## Sus scrofa TACO1 Translational activator of cytochrome c oxidase I

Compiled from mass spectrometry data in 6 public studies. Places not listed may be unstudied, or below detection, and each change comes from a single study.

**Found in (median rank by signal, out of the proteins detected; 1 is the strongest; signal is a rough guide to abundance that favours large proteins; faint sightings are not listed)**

  left ventricle: #1000 of 5000 (1 study)
  right ventricle: #1100 of 5000 (1 study)
  left atrium: #1200 of 5200 (1 study)
  right atrium: #1300 of 5200 (1 study)
  longissimus dorsi muscle: #2500 of 5100 (1 study)
  anterior pituitary cells: #2900 of 6400 (1 study)
  pancreas: #3700 of 6900 (1 study)
  pituitary gland: #3700 of 6400 (1 study)
  pancreatic ductal organoids: #4800 of 8300 (1 study)

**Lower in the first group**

  longissimus dorsi muscle of small-body Lijiang pigs; 6 months vs 0 months old, small-body Lijiang pigs: quantified only in small 0 mo (n=3)